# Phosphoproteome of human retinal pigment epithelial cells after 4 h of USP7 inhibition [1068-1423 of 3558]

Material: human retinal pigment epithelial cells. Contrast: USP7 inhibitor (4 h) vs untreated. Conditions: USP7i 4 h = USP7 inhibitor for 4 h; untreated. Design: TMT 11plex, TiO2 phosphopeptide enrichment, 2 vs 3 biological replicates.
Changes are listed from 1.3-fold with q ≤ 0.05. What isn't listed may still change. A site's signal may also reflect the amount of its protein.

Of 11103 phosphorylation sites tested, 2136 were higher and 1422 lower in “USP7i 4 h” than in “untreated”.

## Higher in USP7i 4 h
gene,site,accession,protein,fold_change,replicates_agreeing
WDR44,S342,Q5JSH3,WD repeat-containing protein 44,2.2x,2/2
UBE2J1,S184,Q9Y385,Ubiquitin-conjugating enzyme E2 J1,2.2x,2/2
HNRNPA2B1,S236,P22626,Heterogeneous nuclear ribonucleoproteins A2/B1,2.2x,2/2
MARK3,S411 and/or S412,P27448,MAP/microtubule affinity-regulating kinase 3,2.2x,2/2
MAVS,S222,Q7Z434,Mitochondrial antiviral-signaling protein,2.2x,2/2
USP37,S138,Q86T82,Ubiquitin carboxyl-terminal hydrolase 37,2.2x,2/2
ABI2,S233,Q9NYB9,Abl interactor 2,2.2x,2/2
MAP3K7,S459,O43318,Mitogen-activated protein kinase kinase kinase 7,2.2x,2/2
DHX38,S1198,Q92620,Pre-mRNA-splicing factor ATP-dependent RNA helicase PRP16,2.2x,2/2
RPL19,S13,P84098,Large ribosomal subunit protein eL19,2.2x,2/2
DSN1,S125,Q9H410,Kinetochore-associated protein DSN1 homolog,2.2x,2/2
NUP153,S338,P49790,Nuclear pore complex protein Nup153,2.2x,2/2
PUS7,T610,Q96PZ0,Pseudouridylate synthase 7 homolog,2.2x,2/2
DPYSL3,T514,Q14195,Dihydropyrimidinase-related protein 3,2.2x,2/2
PHLDB2,T404,Q86SQ0,Pleckstrin homology-like domain family B member 2,2.2x,2/2
USP8,S392,P40818,Ubiquitin carboxyl-terminal hydrolase 8,2.2x,2/2
RAB34,S244,Q9BZG1,Ras-related protein Rab-34,2.2x,2/2
PLEKHA5,S930,Q9HAU0,Pleckstrin homology domain-containing family A member 5,2.2x,2/2
SMG8,S469,Q8ND04,Nonsense-mediated mRNA decay factor SMG8,2.2x,2/2
MKI67,S374,P46013,Proliferation marker protein Ki-67,2.2x,2/2
AHNAK,S379,Q09666,Neuroblast differentiation-associated protein AHNAK,2.2x,2/2
RPL3,S13,P39023,Large ribosomal subunit protein uL3,2.2x,2/2
RIN1,S611,Q13671,Ras and Rab interactor 1,2.2x,2/2
MTMR12,S564,Q9C0I1,Myotubularin-related protein 12,2.2x,2/2
AHNAK,S5099,Q09666,Neuroblast differentiation-associated protein AHNAK,2.2x,2/2
PHKB,S27,Q93100,Phosphorylase b kinase regulatory subunit beta,2.2x,2/2
SRFBP1,S367,Q8NEF9,Serum response factor-binding protein 1,2.2x,2/2
CFL1,S3,P23528,Cofilin-1,2.2x,2/2
TUBB/TUBB4B/TUBB2B/…,S322,P07437,Tubulin beta chain,2.2x,2/2
AMOTL2,S762,Q9Y2J4,Angiomotin-like protein 2,2.2x,2/2
TJP1,T1281,Q07157,Tight junction protein 1,2.2x,2/2
JUN/JUND,S73,P05412,Transcription factor Jun,2.2x,2/2
FUS,S340,P35637,RNA-binding protein FUS,2.2x,2/2
HECTD1,S1571,Q9ULT8,E3 ubiquitin-protein ligase HECTD1,2.2x,2/2
HSPB1,S83,P04792,Heat shock protein beta-1,2.2x,2/2
PARN,S623,O95453,Poly(A)-specific ribonuclease PARN,2.2x,2/2
AHNAK,S1747,Q09666,Neuroblast differentiation-associated protein AHNAK,2.2x,2/2
ANKLE2,S268,Q86XL3,Ankyrin repeat and LEM domain-containing protein 2,2.1x,2/2
INCENP,S142,Q9NQS7,Inner centromere protein,2.1x,2/2
CENPF,S3054,P49454,Centromere protein F,2.1x,2/2
NOLC1,S688,Q14978,Nucleolar and coiled-body phosphoprotein 1,2.1x,2/2
MALT1,S42,Q9UDY8,Mucosa-associated lymphoid tissue lymphoma translocation protein 1,2.1x,2/2
MYCBP2,S3478,O75592,E3 ubiquitin-protein ligase MYCBP2,2.1x,2/2
PLRG1,S119,O43660,Pleiotropic regulator 1,2.1x,2/2
RBM7,S137,Q9Y580,RNA-binding protein 7,2.1x,2/2
PPP1R35,S52,Q8TAP8,Protein phosphatase 1 regulatory subunit 35,2.1x,2/2
HMGN1/HMGN4/HMGN2/…,S21,P05114,Non-histone chromosomal protein HMG-14,2.1x,2/2
AHNAK2,S4419,Q8IVF2,Protein AHNAK2,2.1x,2/2
PNN,S381,Q9H307,Pinin,2.1x,2/2
LRCH3,S516,Q96II8,DISP complex protein LRCH3,2.1x,2/2
USP5,T623,P45974,Ubiquitin carboxyl-terminal hydrolase 5,2.1x,2/2
IRF2BP1,S125,Q8IU81,Interferon regulatory factor 2-binding protein 1,2.1x,2/2
LMO7,S276,Q8WWI1,LIM domain only protein 7,2.1x,2/2
ATP1A1,S40,P05023,Sodium/potassium-transporting ATPase subunit alpha-1,2.1x,2/2
MTDH,S298,Q86UE4,Protein LYRIC,2.1x,2/2
SRXN1,T133,Q9BYN0,Sulfiredoxin-1,2.1x,2/2
DSP,S22,P15924,Desmoplakin,2.1x,2/2
PHKA2,S729,P46019,"Phosphorylase b kinase regulatory subunit alpha, liver isoform",2.1x,2/2
RANGAP1,S24,P46060,Ran GTPase-activating protein 1,2.1x,2/2
KIF18B,S682 and/or S686,Q86Y91,Kinesin-like protein KIF18B,2.1x,2/2
AHNAK2,S5707,Q8IVF2,Protein AHNAK2,2.1x,2/2
NAV3,S1189,Q8IVL0,Neuron navigator 3,2.1x,2/2
ANLN,T1055,Q9NQW6,Anillin,2.1x,2/2
PLEKHM1,S435,Q9Y4G2,Pleckstrin homology domain-containing family M member 1,2.1x,2/2
RAF1/ARAF,S624,P04049,RAF proto-oncogene serine/threonine-protein kinase,2.1x,2/2
SQSTM1,S276,Q13501,Sequestosome-1,2.1x,2/2
CCDC88A,S1702,Q3V6T2,Girdin,2.1x,2/2
NPM1,S260,P06748,Nucleophosmin,2.1x,2/2
MMACHC,S279,Q9Y4U1,Cyanocobalamin reductase / alkylcobalamin dealkylase,2.1x,2/2
TUBB4B/TUBB4A/TUBB3,T290,P68371,Tubulin beta-4B chain,2.1x,2/2
RPP38,S253,P78345,Ribonuclease P protein subunit p38,2.1x,2/2
ATXN2,S508,Q99700,Ataxin-2,2.1x,2/2
PRPF8,T1404,Q6P2Q9,Pre-mRNA-processing-splicing factor 8,2.1x,2/2
RIF1,S2260,Q5UIP0,Telomere-associated protein RIF1,2.1x,2/2
PHF23,S124,Q9BUL5,PHD finger protein 23,2.1x,2/2
GEMIN8,S185,Q9NWZ8,Gem-associated protein 8,2.1x,2/2
AHNAK2,S4710,Q8IVF2,Protein AHNAK2,2.1x,2/2
CBX4,S182,O00257,E3 SUMO-protein ligase CBX4,2.1x,2/2
EMSY,S1130,Q7Z589,BRCA2-interacting transcriptional repressor EMSY,2.1x,2/2
RREB1,S1167,Q92766,Ras-responsive element-binding protein 1,2.1x,2/2
SFPQ,S273,P23246,"Splicing factor, proline- and glutamine-rich",2.1x,2/2
SF3B2,S883,Q13435,Splicing factor 3B subunit 2,2.1x,2/2
NCKAP5L,S767,Q9HCH0,Nck-associated protein 5-like,2.1x,2/2
NEDD4L,T451,Q96PU5,E3 ubiquitin-protein ligase NEDD4-like,2.1x,2/2
BYSL,S414,Q13895,Bystin,2.1x,2/2
MAP2K3/MAP2K6,Y214,P46734,Dual specificity mitogen-activated protein kinase kinase 3,2.1x,2/2
SYNPO,T461,Q8N3V7,Synaptopodin,2.1x,2/2
PRRC2C,S395,Q9Y520,Protein PRRC2C,2.1x,2/2
NELFA,S363,Q9H3P2,Negative elongation factor A,2.1x,2/2
STARD3NL,S39,O95772,STARD3 N-terminal-like protein,2.1x,2/2
FOXK2,S424,Q01167,Forkhead box protein K2,2.1x,2/2
RPL12,S126,P30050,Large ribosomal subunit protein uL11,2.1x,2/2
EML3,S197,Q32P44,Echinoderm microtubule-associated protein-like 3,2.1x,2/2
NUMA1,S1847,Q14980,Nuclear mitotic apparatus protein 1,2.1x,2/2
HNRNPD,S190,Q14103,Heterogeneous nuclear ribonucleoprotein D0,2.1x,2/2
CEP170,S1273,Q5SW79,Centrosomal protein of 170 kDa,2.1x,2/2
FRMD6,S371,Q96NE9,FERM domain-containing protein 6,2.1x,2/2
ADAR,T601,P55265,Double-stranded RNA-specific adenosine deaminase,2.1x,2/2
HSPB1,S65,P04792,Heat shock protein beta-1,2.1x,2/2
RPS27/RPS27L,S78,P42677,Small ribosomal subunit protein eS27,2.1x,2/2
CTTN,S11,Q14247,Src substrate cortactin,2.1x,2/2
HNRNPA1/HNRNPA1L2,S95,P09651,Heterogeneous nuclear ribonucleoprotein A1,2.1x,2/2
FLNB,S983,O75369,Filamin-B,2.1x,2/2
PRKRA,S22,O75569,Interferon-inducible double-stranded RNA-dependent protein kinase activator A,2.1x,2/2
EEF1A1P5/EEF1A1/EEF1A2,S454,Q5VTE0,Putative elongation factor 1-alpha-like 3,2.1x,2/2
SPNS1,T24,Q9H2V7,Protein spinster homolog 1,2.1x,2/2
TRRAP,S2051,Q9Y4A5,Transformation/transcription domain-associated protein,2.1x,2/2
AHNAK,S220,Q09666,Neuroblast differentiation-associated protein AHNAK,2.1x,2/2
PSMG1,T18,O95456,Proteasome assembly chaperone 1,2.1x,2/2
RANBP2,T1396,P49792,E3 SUMO-protein ligase RanBP2,2.1x,2/2
CLSPN,S810,Q9HAW4,Claspin,2.1x,2/2
PPFIBP1,S636,Q86W92,Liprin-beta-1,2.1x,2/2
SMTN,S729,P53814,Smoothelin,2.1x,2/2
MAP4,S868,P27816,Microtubule-associated protein 4,2.1x,2/2
SERF2,S21,P84101,Small EDRK-rich factor 2,2.1x,2/2
ARAP1,S1419,Q96P48,"Arf-GAP with Rho-GAP domain, ANK repeat and PH domain-containing protein 1",2.1x,2/2
APBB2,S123,Q92870,Amyloid beta precursor protein binding family B member 2,2x,2/2
TUBA1B/TUBA1A/TUBA3D/…,S287,P68363,Tubulin alpha-1B chain,2x,2/2
MLLT3,S288,P42568,Protein AF-9,2x,2/2
CIT,S1343,O14578,Citron Rho-interacting kinase,2x,2/2
RPS6KA4,S678,O75676,Ribosomal protein S6 kinase alpha-4,2x,2/2
BNC2,T519,Q6ZN30,Zinc finger protein basonuclin-2,2x,2/2
HDLBP,S904,Q00341,Vigilin,2x,2/2
PMS2/PMS2P1,S6,P54278,Mismatch repair endonuclease PMS2,2x,2/2
TAF7,S159,Q15545,Transcription initiation factor TFIID subunit 7,2x,2/2
FMNL3,S480,Q8IVF7,Formin-like protein 3,2x,2/2
PRKRA,S167,O75569,Interferon-inducible double-stranded RNA-dependent protein kinase activator A,2x,2/2
EPHA2,S892,P29317,Ephrin type-A receptor 2,2x,2/2
KRT8,T26,P05787,"Keratin, type II cytoskeletal 8",2x,2/2
WDR74,S361,Q6RFH5,WD repeat-containing protein 74,2x,2/2
CENPF,S3079,P49454,Centromere protein F,2x,2/2
CEP97,S545,Q8IW35,Centrosomal protein of 97 kDa,2x,2/2
PHC2,S701 and/or S704,Q8IXK0,Polyhomeotic-like protein 2,2x,2/2
UBAP2L,S992,Q14157,Ubiquitin-associated protein 2-like,2x,2/2
TBC1D4,S566,O60343,TBC1 domain family member 4,2x,2/2
CD2AP,S256,Q9Y5K6,CD2-associated protein,2x,2/2
MYLK,S947,Q15746,"Myosin light chain kinase, smooth muscle",2x,2/2
PDCD11,S26,Q14690,Protein RRP5 homolog,2x,2/2
WDHD1,S333,O75717,WD repeat and HMG-box DNA-binding protein 1,2x,2/2
EXOC7,S283,Q9UPT5,Exocyst complex component 7,2x,2/2
CDCA3,S94,Q99618,Cell division cycle-associated protein 3,2x,2/2
DDX50,S613,Q9BQ39,ATP-dependent RNA helicase DDX50,2x,2/2
NMD3,T470,Q96D46,60S ribosomal export protein NMD3,2x,2/2
ZFP36L1,S92,Q07352,mRNA decay activator protein ZFP36L1,2x,2/2
PPRC1,S1076,Q5VV67,Peroxisome proliferator-activated receptor gamma coactivator-related protein 1,2x,2/2
RECQL,S636,P46063,ATP-dependent DNA helicase Q1,2x,2/2
PAK4,S41,O96013,Serine/threonine-protein kinase PAK 4,2x,2/2
ANXA2/ANXA2P2,S18,P07355,Annexin A2,2x,2/2
GIGYF2,S30,Q6Y7W6,GRB10-interacting GYF protein 2,2x,2/2
GORASP2,T433,Q9H8Y8,Golgi reassembly-stacking protein 2,2x,2/2
RPL26,T139,P61254,Large ribosomal subunit protein uL24,2x,2/2
RPS21,S18,P63220,Small ribosomal subunit protein eS21,2x,2/2
BLOC1S4,T165,Q9NUP1,Biogenesis of lysosome-related organelles complex 1 subunit 4,2x,2/2
IGF2R,S2484,P11717,Cation-independent mannose-6-phosphate receptor,2x,2/2
CEP170,S181,Q5SW79,Centrosomal protein of 170 kDa,2x,2/2
PCBP1,S246,Q15365,Poly(rC)-binding protein 1,2x,2/2
PPP1R12A,T508,O14974,Protein phosphatase 1 regulatory subunit 12A,2x,2/2
AHNAK,S3426,Q09666,Neuroblast differentiation-associated protein AHNAK,2x,2/2
CTNND1,S268,O60716,Catenin delta-1,2x,2/2
CENPF,S242,P49454,Centromere protein F,2x,2/2
RPL26/RPL26L1,S12,P61254,Large ribosomal subunit protein uL24,2x,2/2
SRPRA,S473,P08240,Signal recognition particle receptor subunit alpha,2x,2/2
MAP1B,S561,P46821,Microtubule-associated protein 1B,2x,2/2
CEP192,S804,Q8TEP8,Centrosomal protein of 192 kDa,2x,2/2
H1-4/H1-3/H1-1/…,S104,P10412,Histone H1.4,2x,2/2
CD2AP,T254,Q9Y5K6,CD2-associated protein,2x,2/2
NBEAL2,T1867,Q6ZNJ1,Neurobeachin-like protein 2,2x,2/2
PCM1,S1335,Q15154,Pericentriolar material 1 protein,2x,2/2
TANC1,S444,Q9C0D5,Protein TANC1,2x,2/2
AHNAK2,S5706,Q8IVF2,Protein AHNAK2,2x,2/2
DNMBP,S1510,Q6XZF7,Dynamin-binding protein,2x,2/2
MAP7D1,S70,Q3KQU3,MAP7 domain-containing protein 1,2x,2/2
TRRAP,S2077,Q9Y4A5,Transformation/transcription domain-associated protein,2x,2/2
MPDZ,S1078,O75970,Multiple PDZ domain protein,2x,2/2
LUZP1,S384,Q86V48,Leucine zipper protein 1,2x,2/2
MATR3,T150,P43243,Matrin-3,2x,2/2
MICALL2,S153,Q8IY33,MICAL-like protein 2,2x,2/2
FHOD1,S523,Q9Y613,FH1/FH2 domain-containing protein 1,2x,2/2

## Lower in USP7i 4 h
gene_name,site,accession,protein_name,fold_change,replicates_agreeing
LARP4,S597,Q71RC2,La-related protein 4,1.7x,2/2
DLC1,S946,Q96QB1,Rho GTPase-activating protein 7,1.6x,2/2
RRP8,S104 and/or S106,O43159,Ribosomal RNA-processing protein 8,1.6x,2/2
TRIP12,S1016,Q14669,E3 ubiquitin-protein ligase TRIP12,1.6x,2/2
MAP2K2/MAP2K1,S226,P36507,Dual specificity mitogen-activated protein kinase kinase 2,1.6x,2/2
MDC1,S780,Q14676,Mediator of DNA damage checkpoint protein 1,1.6x,2/2
SEC62,T158,Q99442,Translocation protein SEC62,1.6x,2/2
SRSF10,S256 and/or S259,O75494,Serine/arginine-rich splicing factor 10,1.6x,2/2
MDC1,T455,Q14676,Mediator of DNA damage checkpoint protein 1,1.6x,2/2
FUNDC2,S151,Q9BWH2,FUN14 domain-containing protein 2,1.6x,2/2
CLIP2,S42,Q9UDT6,CAP-Gly domain-containing linker protein 2,1.6x,2/2
SPTBN1,S2169,Q01082,"Spectrin beta chain, non-erythrocytic 1",1.6x,2/2
SLC38A2,Y41,Q96QD8,Sodium-coupled neutral amino acid symporter 2,1.6x,2/2
MAP1B,S1312,P46821,Microtubule-associated protein 1B,1.6x,2/2
HSPH1,S809,Q92598,Heat shock protein 105 kDa,1.6x,2/2
SNX24,S116,Q9Y343,Sorting nexin-24,1.6x,2/2
SLC20A1,S267,Q8WUM9,Sodium-dependent phosphate transporter 1,1.6x,2/2
SPEN,S1918,Q96T58,Msx2-interacting protein,1.6x,2/2
EIF4G3,S232,O43432,Eukaryotic translation initiation factor 4 gamma 3,1.6x,2/2
EPB41L1,S564,Q9H4G0,Band 4.1-like protein 1,1.6x,2/2
EHD2,S468,Q9NZN4,EH domain-containing protein 2,1.6x,2/2
INCENP,S106,Q9NQS7,Inner centromere protein,1.6x,2/2
RBMX,S352,P38159,"RNA-binding motif protein, X chromosome",1.6x,2/2
RYBP,S227,Q8N488,RING1 and YY1-binding protein,1.6x,2/2
TNS1,S1032,Q9HBL0,Tensin-1,1.6x,2/2
SRRM2,S910,Q9UQ35,Serine/arginine repetitive matrix protein 2,1.6x,2/2
BUD13,S358,Q9BRD0,BUD13 homolog,1.6x,2/2
WDR55,S382,Q9H6Y2,WD repeat-containing protein 55,1.6x,2/2
NAA10,S205,P41227,N-alpha-acetyltransferase 10,1.6x,2/2
SRRM2,S1522,Q9UQ35,Serine/arginine repetitive matrix protein 2,1.6x,2/2
RNF214,S4,Q8ND24,RING finger protein 214,1.6x,2/2
VANGL2/VANGL1,S517 and/or S520,Q9ULK5,Vang-like protein 2,1.6x,2/2
PAK4,T207,O96013,Serine/threonine-protein kinase PAK 4,1.6x,2/2
SRRM2,S782,Q9UQ35,Serine/arginine repetitive matrix protein 2,1.6x,2/2
RIF1,S2144,Q5UIP0,Telomere-associated protein RIF1,1.6x,2/2
UBN1,S493,Q9NPG3,Ubinuclein-1,1.6x,2/2
FCHO1,S196,O14526,F-BAR domain only protein 1,1.6x,2/2
PSD3,S1020,Q9NYI0,PH and SEC7 domain-containing protein 3,1.6x,2/2
MKI67,S1131,P46013,Proliferation marker protein Ki-67,1.6x,2/2
BCL2L12,S158,Q9HB09,Bcl-2-like protein 12,1.6x,2/2
STK10,S448 and/or S454,O94804,Serine/threonine-protein kinase 10,1.6x,2/2
SLBP,S247,Q14493,Histone RNA hairpin-binding protein,1.6x,2/2
MAP4,S358,P27816,Microtubule-associated protein 4,1.6x,2/2
KDM5C,S301,P41229,Lysine-specific demethylase 5C,1.6x,2/2
MECP2,S229,P51608,Methyl-CpG-binding protein 2,1.6x,2/2
NAV1,S1253,Q8NEY1,Neuron navigator 1,1.6x,2/2
ARAF,S257,P10398,Serine/threonine-protein kinase A-Raf,1.6x,2/2
CCDC9,S80,Q9Y3X0,Coiled-coil domain-containing protein 9,1.6x,2/2
TOP2B,S1466,Q02880,DNA topoisomerase 2-beta,1.6x,2/2
SRRM2,T903,Q9UQ35,Serine/arginine repetitive matrix protein 2,1.6x,2/2
MAPRE3,S162,Q9UPY8,Microtubule-associated protein RP/EB family member 3,1.6x,2/2
SLC20A1,S265,Q8WUM9,Sodium-dependent phosphate transporter 1,1.6x,2/2
RRP1B,S513,Q14684,Ribosomal RNA processing protein 1 homolog B,1.6x,2/2
HNRNPA3,S358,P51991,Heterogeneous nuclear ribonucleoprotein A3,1.6x,2/2
SND1,S909,Q7KZF4,Staphylococcal nuclease domain-containing protein 1,1.6x,2/2
DKC1,S21,O60832,H/ACA ribonucleoprotein complex subunit DKC1,1.6x,2/2
CTTNBP2NL,S481,Q9P2B4,CTTNBP2 N-terminal-like protein,1.6x,2/2
SNX27,S62,Q96L92,Sorting nexin-27,1.6x,2/2
PLEC,S4389,Q15149,Plectin,1.6x,2/2
CCNL2,S348,Q96S94,Cyclin-L2,1.6x,2/2
MCM3,S711,P25205,DNA replication licensing factor MCM3,1.6x,2/2
FIP1L1,S259,Q6UN15,Pre-mRNA 3'-end-processing factor FIP1,1.6x,2/2
TNIK,S769,Q9UKE5,TRAF2 and NCK-interacting protein kinase,1.6x,2/2
IRS2,S608,Q9Y4H2,Insulin receptor substrate 2,1.6x,2/2
MCM3,T713,P25205,DNA replication licensing factor MCM3,1.6x,2/2
TERF2,S365,Q15554,Telomeric repeat-binding factor 2,1.6x,2/2
VIM,S339,P08670,Vimentin,1.6x,2/2
BRAF,S750,P15056,Serine/threonine-protein kinase B-raf,1.6x,2/2
ITPRID2,S352,P28290,Protein ITPRID2,1.6x,2/2
MAP1B,S1298,P46821,Microtubule-associated protein 1B,1.6x,2/2
RBM6,S1025,P78332,RNA-binding protein 6,1.6x,2/2
MBD1,S311,Q9UIS9,Methyl-CpG-binding domain protein 1,1.6x,2/2
TNKS1BP1,S1091,Q9C0C2,182 kDa tankyrase-1-binding protein,1.6x,2/2
AHCTF1,S1160,Q8WYP5,Protein ELYS,1.6x,2/2
DLC1,S523,Q96QB1,Rho GTPase-activating protein 7,1.6x,2/2
TREX1,S167,Q9NSU2,Three-prime repair exonuclease 1,1.6x,2/2
RPL18A,S71,Q02543,Large ribosomal subunit protein eL20,1.6x,2/2
CBR1,S151,P16152,Carbonyl reductase [NADPH] 1,1.6x,2/2
TMEM201,S444,Q5SNT2,Transmembrane protein 201,1.6x,2/2
AKAP12,S219,Q02952,A-kinase anchor protein 12,1.6x,2/2
PTRH2,S57,Q9Y3E5,"Peptidyl-tRNA hydrolase 2, mitochondrial",1.6x,2/2
ALG3,S13,Q92685,"Dol-P-Man:Man(5)GlcNAc(2)-PP-Dol alpha-1,3-mannosyltransferase",1.6x,2/2
EIF4ENIF1,S77,Q9NRA8,Eukaryotic translation initiation factor 4E transporter,1.6x,2/2
SRRM2,S1582,Q9UQ35,Serine/arginine repetitive matrix protein 2,1.6x,2/2
RIF1,S2348,Q5UIP0,Telomere-associated protein RIF1,1.6x,2/2
CCNL2,S338,Q96S94,Cyclin-L2,1.6x,2/2
SRRM2,S1893,Q9UQ35,Serine/arginine repetitive matrix protein 2,1.6x,2/2
DAPK1,S289,P53355,Death-associated protein kinase 1,1.6x,2/2
ATP13A3,S98,Q9H7F0,Polyamine-transporting ATPase 13A3,1.6x,2/2
EIF4B,T427,P23588,Eukaryotic translation initiation factor 4B,1.6x,2/2
ZMYM4,S1542 and/or S1547,Q5VZL5,Zinc finger MYM-type protein 4,1.6x,2/2
ATAD2,S342,Q6PL18,ATPase family AAA domain-containing protein 2,1.6x,2/2
ITPRID2,S644,P28290,Protein ITPRID2,1.6x,2/2
KDM2B,T493,Q8NHM5,Lysine-specific demethylase 2B,1.6x,2/2
FERMT2,S666,Q96AC1,Fermitin family homolog 2,1.6x,2/2
TNKS1BP1,S672,Q9C0C2,182 kDa tankyrase-1-binding protein,1.6x,2/2
TTN,S29561 and/or S29562,Q8WZ42,Titin,1.6x,2/2
H1-4,S187,P10412,Histone H1.4,1.6x,2/2
EIF3A,S881,Q14152,Eukaryotic translation initiation factor 3 subunit A,1.6x,2/2
BRCA1,S1542,P38398,Breast cancer type 1 susceptibility protein,1.6x,2/2
INCENP,S103,Q9NQS7,Inner centromere protein,1.6x,2/2
SRRM2,T1043,Q9UQ35,Serine/arginine repetitive matrix protein 2,1.6x,2/2
TAOK1,S965,Q7L7X3,Serine/threonine-protein kinase TAO1,1.6x,2/2
ARHGEF28,S558,Q8N1W1,Rho guanine nucleotide exchange factor 28,1.6x,2/2
CPD,T1368,O75976,Carboxypeptidase D,1.6x,2/2
BAZ1B,S312,Q9UIG0,Tyrosine-protein kinase BAZ1B,1.6x,2/2
SRRM2,S908,Q9UQ35,Serine/arginine repetitive matrix protein 2,1.6x,2/2
NPDC1,S229,Q9NQX5,Neural proliferation differentiation and control protein 1,1.6x,2/2
SUN2,S112 and/or S113,Q9UH99,SUN domain-containing protein 2,1.6x,2/2
STIM1,S257,Q13586,Stromal interaction molecule 1,1.6x,2/2
PRKAA1,S508,Q13131,5'-AMP-activated protein kinase catalytic subunit alpha-1,1.6x,2/2
CAST,S575,P20810,Calpastatin,1.6x,2/2
PRP4K,S578 and/or S580,Q13523,Serine/threonine-protein kinase PRP4 homolog,1.6x,2/2
ACAP2,S384,Q15057,"Arf-GAP with coiled-coil, ANK repeat and PH domain-containing protein 2",1.6x,2/2
TAF15,S228,Q92804,TATA-binding protein-associated factor 2N,1.6x,2/2
PHRF1,S867,Q9P1Y6,PHD and RING finger domain-containing protein 1,1.6x,2/2
RAF1,S642,P04049,RAF proto-oncogene serine/threonine-protein kinase,1.6x,2/2
MPRIP,S993,Q6WCQ1,Myosin phosphatase Rho-interacting protein,1.6x,2/2
NAA30,S190,Q147X3,N-alpha-acetyltransferase 30,1.6x,2/2
TACC2,S2390,O95359,Transforming acidic coiled-coil-containing protein 2,1.6x,2/2
NUCKS1,S223,Q9H1E3,Nuclear ubiquitous casein and cyclin-dependent kinase substrate 1,1.6x,2/2
CCM2,S384,Q9BSQ5,Cerebral cavernous malformations 2 protein,1.6x,2/2
ERF,S489,P50548,ETS domain-containing transcription factor ERF,1.6x,2/2
INCENP,S481,Q9NQS7,Inner centromere protein,1.6x,2/2
H1-2,T31,P16403,Histone H1.2,1.6x,2/2
ATRX,S1527,P46100,Transcriptional regulator ATRX,1.6x,2/2
ASXL2,S834,Q76L83,Putative Polycomb group protein ASXL2,1.6x,2/2
RPS6KA3/RPS6KA1/RPS6KA6,S227,P51812,Ribosomal protein S6 kinase alpha-3,1.6x,2/2
MARCKSL1,S22,P49006,MARCKS-related protein,1.6x,2/2
ACIN1,S729,Q9UKV3,Apoptotic chromatin condensation inducer in the nucleus,1.6x,2/2
RETREG3,S320,Q86VR2,Reticulophagy regulator 3,1.6x,2/2
SRRM2,S1693,Q9UQ35,Serine/arginine repetitive matrix protein 2,1.6x,2/2
MAP4K4,S580,O95819,Mitogen-activated protein kinase kinase kinase kinase 4,1.6x,2/2
FHIP1B,S510,Q8N612,FHF complex subunit HOOK-interacting protein 1B,1.6x,2/2
PHRF1,S936,Q9P1Y6,PHD and RING finger domain-containing protein 1,1.6x,2/2
MAP3K7,S439,O43318,Mitogen-activated protein kinase kinase kinase 7,1.6x,2/2
FAM83G,S610,A6ND36,Protein FAM83G,1.6x,2/2
SETD3,S513,Q86TU7,Actin-histidine N-methyltransferase,1.6x,2/2
SH3BP5L,S30,Q7L8J4,SH3 domain-binding protein 5-like,1.6x,2/2
VCPIP1,S768,Q96JH7,Deubiquitinating protein VCPIP1,1.6x,2/2
STIM2,S626,Q9P246,Stromal interaction molecule 2,1.6x,2/2
NUMA1,S169,Q14980,Nuclear mitotic apparatus protein 1,1.6x,2/2
SKIC2,S245,Q15477,Superkiller complex protein 2,1.6x,2/2
GBF1,S1785,Q92538,Golgi-specific brefeldin A-resistance guanine nucleotide exchange factor 1,1.6x,2/2
SRRM2,S1462,Q9UQ35,Serine/arginine repetitive matrix protein 2,1.6x,2/2
EDC4,S583,Q6P2E9,Enhancer of mRNA-decapping protein 4,1.6x,2/2
RSL1D1,S443,O76021,Ribosomal L1 domain-containing protein 1,1.6x,2/2
SART3,T3,Q15020,"Spliceosome associated factor 3, U4/U6 recycling protein",1.6x,2/2
NOP14,S96,P78316,Nucleolar protein 14,1.6x,2/2
RBMX/RBMXL1,S328,P38159,"RNA-binding motif protein, X chromosome",1.6x,2/2
RIF1,T2242,Q5UIP0,Telomere-associated protein RIF1,1.6x,2/2
CCNL2,S330,Q96S94,Cyclin-L2,1.6x,2/2
ANKS1A,S647,Q92625,Ankyrin repeat and SAM domain-containing protein 1A,1.6x,2/2
FAM83G,S614,A6ND36,Protein FAM83G,1.6x,2/2
MKI67,S1376,P46013,Proliferation marker protein Ki-67,1.6x,2/2
INTS12,S378,Q96CB8,Integrator complex subunit 12,1.6x,2/2
MTMR3,S633,Q13615,"Phosphatidylinositol-3,5-bisphosphate 3-phosphatase MTMR3",1.6x,2/2
KCTD9,T5,Q7L273,BTB/POZ domain-containing protein KCTD9,1.6x,2/2
SUV39H2,S381 and/or S384,Q9H5I1,Histone-lysine N-methyltransferase SUV39H2,1.6x,2/2
CLCN7,S61,P51798,H(+)/Cl(-) exchange transporter 7,1.6x,2/2
HSF1,S363,Q00613,Heat shock factor protein 1,1.6x,2/2
MATR3,S604,P43243,Matrin-3,1.5x,2/2
NUP205,S1939,Q92621,Nuclear pore complex protein Nup205,1.5x,2/2
OTUD7B,S467,Q6GQQ9,OTU domain-containing protein 7B,1.5x,2/2
SRRM2,S913,Q9UQ35,Serine/arginine repetitive matrix protein 2,1.5x,2/2
EPC2,S538,Q52LR7,Enhancer of polycomb homolog 2,1.5x,2/2
SLC9A1,S785,P19634,Sodium/hydrogen exchanger 1,1.5x,2/2
LEMD2,S139,Q8NC56,LEM domain-containing protein 2,1.5x,2/2
ATAD5,T1213,Q96QE3,ATPase family AAA domain-containing protein 5,1.5x,2/2
MFAP1,S116,P55081,Microfibrillar-associated protein 1,1.5x,2/2
BAZ1B,T310,Q9UIG0,Tyrosine-protein kinase BAZ1B,1.5x,2/2
NOL8,S660,Q76FK4,Nucleolar protein 8,1.5x,2/2
SUFU,S346,Q9UMX1,Suppressor of fused homolog,1.5x,2/2
TNS1,S1040,Q9HBL0,Tensin-1,1.5x,2/2
FAM110A,S189,Q9BQ89,Protein FAM110A,1.5x,2/2
PTDSS1,S442,P48651,Phosphatidylserine synthase 1,1.5x,2/2
VCPIP1,T770,Q96JH7,Deubiquitinating protein VCPIP1,1.5x,2/2
WDR44,S262,Q5JSH3,WD repeat-containing protein 44,1.5x,2/2